Title: Acylcarnitines in blood of fasting lean men before a placebo nasal spray

Blood was drawn from fasting, healthy lean men at the start of the placebo visit of a crossover trial testing a single intranasal dose of oxytocin. A targeted panel measured free carnitine and its acyl esters. Acylcarnitines form when fatty acids are attached to carnitine so they can be carried into mitochondria for beta-oxidation, so their blood levels are read as a window on fatty-acid oxidation.

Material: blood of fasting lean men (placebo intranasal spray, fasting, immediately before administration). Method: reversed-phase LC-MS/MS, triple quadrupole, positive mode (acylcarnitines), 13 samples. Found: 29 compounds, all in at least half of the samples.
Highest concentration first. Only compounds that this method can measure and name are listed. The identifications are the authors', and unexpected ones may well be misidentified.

1. Carnitine
2. CAR 2:0
3. CAR 3:0
4. CAR 10:0
5. CAR 4:0
6. CAR 18:1
7. CAR 5:0
8. CAR 10:1
9. CAR 8:1
10. CAR 16:0
11. CAR 18:0
12. CAR 20:1
13. CAR 12:0
14. CAR 8:0
15. CAR 12:1
16. CAR 14:1
17. CAR 18:2
18. CAR 5:0-DC
19. CAR 14:2
20. CAR 20:2
21. CAR 18:3
22. CAR 14:0
23. CAR 18:2;OH
24. CAR 16:1
25. CAR 20:4
26. CAR 14:0;OH
27. CAR 12:0;OH
28. CAR 16:0;OH
29. CAR 20:0

Free carnitine dominates, followed by acetylcarnitine (CAR 2:0), as is usual in circulation, and then propionyl- (CAR 3:0), decanoyl- (CAR 10:0) and butyrylcarnitine (CAR 4:0). Oleoylcarnitine (CAR 18:1) is about level with butyrylcarnitine, while palmitoyl- (CAR 16:0) and stearoylcarnitine (CAR 18:0) sit well below. Arachidylcarnitine (CAR 20:0) is the lowest.